== C4B63_17g98 – HECT-type E3 ubiquitin transferase in Trypanosoma cruzi ==

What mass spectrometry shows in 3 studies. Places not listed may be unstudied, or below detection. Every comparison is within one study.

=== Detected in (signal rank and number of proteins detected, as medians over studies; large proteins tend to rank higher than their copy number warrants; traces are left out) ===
  cultured cells | #860 of 3200 (1 study)
  cultured cells (Trypanosoma cruzi with Rattus norvegicus) | #1100 of 3100 (1 study)
  trypomastigotes | #1500 of 2300 (1 study)

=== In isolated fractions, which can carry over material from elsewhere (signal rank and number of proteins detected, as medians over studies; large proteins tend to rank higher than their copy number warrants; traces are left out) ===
  cultured cells, soluble fraction | #470 of 2000 (1 study)

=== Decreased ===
  amastigotes vs epimastigotes — Trypanosoma cruzi Sylvio X10 amastigotes purified from infected H9-C2 cardiomyocyte cultures vs Trypanosoma cruzi Sylvio X10 epimastigotes from axenic culture — 1.4× (n=4)